Title: Leishmania donovani Uncharacterized protein (LDBPK_283230) [E9BK38]

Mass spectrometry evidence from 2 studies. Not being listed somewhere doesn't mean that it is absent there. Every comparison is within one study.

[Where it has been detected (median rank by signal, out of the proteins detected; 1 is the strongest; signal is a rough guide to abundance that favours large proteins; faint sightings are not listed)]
- axenic amastigotes — rank 930 of 2500 (1 study)
- cultured cells — rank 3100 of 5800 (2 studies, 3000 to 3100)

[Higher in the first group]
- 24 h spermidine starvation vs spermidine-supplemented 0 h [Leishmania donovani spermidine synthase deletion (del-spdsyn) promastigotes]: 1.5-fold (n=3)
- 48 h spermidine starvation vs spermidine-supplemented 0 h [Leishmania donovani spermidine synthase deletion (del-spdsyn) promastigotes]: 1.6-fold (n=3)